**Glucocorticoid receptor RIME versus IgG control in vehicle-treated human NALM6 B-ALL cells**

Human NALM6 pre-B acute lymphoblastic leukemia cells were treated with vehicle (DMSO-ethanol) for 24 h. The cells were cross-linked with formaldehyde, and chromatin was immunoprecipitated with an antibody against the glucocorticoid receptor (GR, encoded by NR3C1) or with a rabbit IgG control. This approach is called RIME (rapid immunoprecipitation mass spectrometry of endogenous proteins). Without added glucocorticoid, most GR is expected to sit in the cytoplasm bound to chaperones. The culture serum, however, supplies a low level of cortisol.

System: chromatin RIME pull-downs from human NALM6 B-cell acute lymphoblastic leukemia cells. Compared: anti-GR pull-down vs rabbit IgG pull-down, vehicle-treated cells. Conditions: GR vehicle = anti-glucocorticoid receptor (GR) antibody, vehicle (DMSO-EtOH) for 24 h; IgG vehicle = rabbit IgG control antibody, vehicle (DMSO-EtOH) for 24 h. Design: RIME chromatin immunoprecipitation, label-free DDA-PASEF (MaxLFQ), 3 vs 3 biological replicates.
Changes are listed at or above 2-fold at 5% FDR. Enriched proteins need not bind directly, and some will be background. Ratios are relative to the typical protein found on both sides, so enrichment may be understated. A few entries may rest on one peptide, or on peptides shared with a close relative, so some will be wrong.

Of 153 proteins compared, 38 were enriched.

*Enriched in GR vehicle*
HSP90AB1 (Heat shock protein HSP 90-beta) [P08238]: 4.2×, 3/3 agree; HSP90AA1 (Heat shock protein HSP 90-alpha) [P07900]: 3.9×, 3/3 agree; XRCC6 (X-ray repair cross-complementing protein 6) [P12956]: 2×, 3/3 agree.

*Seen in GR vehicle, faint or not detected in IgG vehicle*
NR3C1 (Glucocorticoid receptor) [P04150]: 3/3 replicates; NUP93 (Nuclear pore complex protein Nup93) [Q8N1F7]: 3/3 replicates; CBX3 (Chromobox protein homolog 3) [Q13185]: 3/3 replicates; EIF5A (Eukaryotic translation initiation factor 5A-1) [P63241]: 3/3 replicates; SRSF3 (Serine/arginine-rich splicing factor 3) [P84103]: 3/3 replicates; PGD (6-phosphogluconate dehydrogenase, decarboxylating) [P52209]: 3/3 replicates; UBB (Polyubiquitin-B) [P0CG47]: 3/3 replicates; RANBP1 (Ran-specific GTPase-activating protein) [P43487]: 3/3 replicates; RUVBL2 (RuvB-like 2) [Q9Y230]: 3/3 replicates; NUP155 (Nuclear pore complex protein Nup155) [O75694]: 3/3 replicates.
SET (Protein SET) [Q01105]: 3/3 replicates; HDAC1 (Histone deacetylase 1) [Q13547]: 3/3 replicates; RPL6 (Large ribosomal subunit protein eL6) [Q02878]: 3/3 replicates; SYNCRIP (Heterogeneous nuclear ribonucleoprotein Q) [O60506]: 3/3 replicates; NUP205 (Nuclear pore complex protein Nup205) [Q92621]: 3/3 replicates; RBM39 (RNA-binding protein 39) [Q14498]: 3/3 replicates; PCCA (Propionyl-CoA carboxylase alpha chain, mitochondrial) [P05165]: 3/3 replicates; EEF1G (Elongation factor 1-gamma) [P26641]: 3/3 replicates; NAP1L1 (Nucleosome assembly protein 1-like 1) [P55209]: 3/3 replicates; SF3B3 (Splicing factor 3B subunit 3) [Q15393]: 3/3 replicates.
MCM3 (DNA replication licensing factor MCM3) [P25205]: 3/3 replicates; FEN1 (Flap endonuclease 1) [P39748]: 3/3 replicates; PRPF19 (Pre-mRNA-processing factor 19) [Q9UMS4]: 3/3 replicates; FN1 (Fibronectin) [P02751]: 3/3 replicates; RPA1 (Replication protein A 70 kDa DNA-binding subunit) [P27694]: 3/3 replicates; PPP5C (Serine/threonine-protein phosphatase 5) [P53041]: 3/3 replicates; XPO1 (Exportin-1) [O14980]: 3/3 replicates; FERMT3 (Fermitin family homolog 3) [Q86UX7]: 3/3 replicates; SMARCC2 (SWI/SNF complex subunit SMARCC2) [Q8TAQ2]: 3/3 replicates; ST13 (Hsc70-interacting protein) [P50502]: 3/3 replicates.
CLIC1 (Chloride intracellular channel protein 1) [O00299]: 3/3 replicates; AAAS (Aladin) [Q9NRG9]: 3/3 replicates; NUP54 (Nucleoporin p54) [Q7Z3B4]: 3/3 replicates; MCM4 (DNA replication licensing factor MCM4) [P33991]: 3/3 replicates; HNRNPAB (Heterogeneous nuclear ribonucleoprotein A/B) [Q99729]: 3/3 replicates.

The heat shock proteins HSP90-alpha and HSP90-beta are the most enriched proteins shared with the IgG control, which fits the chaperone complex that holds GR before it binds hormone. The glucocorticoid receptor itself was not detected in the IgG control. Because the material is cross-linked chromatin, co-enriched proteins such as HDAC1, CBX3 and FEN1 may be neighbours on DNA rather than direct binding partners.